5573581, Sulfide quinone reductase in Aedes aegypti [A0A1S4F0P9]

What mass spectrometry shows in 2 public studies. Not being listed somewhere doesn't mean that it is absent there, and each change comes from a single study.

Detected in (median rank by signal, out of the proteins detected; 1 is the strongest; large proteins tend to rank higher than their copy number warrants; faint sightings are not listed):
  testis (Aedes aegypti with Wolbachia pipientis)	rank 890 of 2400 (1 study)
  Aag-2 cells (Aedes aegypti with Chikungunya virus)	rank 660 of 1300 (1 study)
  Aag-2 cells	rank 790 of 1400 (1 study)